## AAK1 AP2-associated protein kinase 1, Sus scrofa

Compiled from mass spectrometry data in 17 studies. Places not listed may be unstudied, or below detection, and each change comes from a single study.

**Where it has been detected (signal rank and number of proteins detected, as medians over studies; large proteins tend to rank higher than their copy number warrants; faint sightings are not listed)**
• cerebral cortex: rank 370 of 4600 (1 study)
• caudate nucleus: rank 640 of 5100 (1 study)
• left atrium: rank 820 of 5200 (1 study)
• left ventricle: rank 930 of 5000 (1 study)
• pituitary gland: rank 1200 of 6400 (1 study)
• granulosa cells: rank 1000 of 4300 (1 study)
• right atrium: rank 1100 of 5200 (1 study)
• retina: rank 420 of 650 (1 study)
• right ventricle: rank 1200 of 5000 (1 study)
• heart left ventricle: rank 1300 of 3500 (1 study)
• heart: rank 1100 of 2400 (1 study)
• IPEC-J2 cells: rank 1100 of 2000 (1 study)
• anterior pituitary cells: rank 2000 of 6400 (1 study)
• endometrium: rank 2100 of 5100 (1 study)
• kidney: rank 1900 of 3300 (1 study)
• lung: rank 2600 of 4600 (1 study)
• lung: rank 3100 of 6100 (1 study)
• pancreatic ductal organoids: rank 3600 of 8300 (1 study)
• pancreas: rank 3700 of 6500 (2 studies, 3500 to 3900)
• liver: rank 3600 of 5600 (1 study)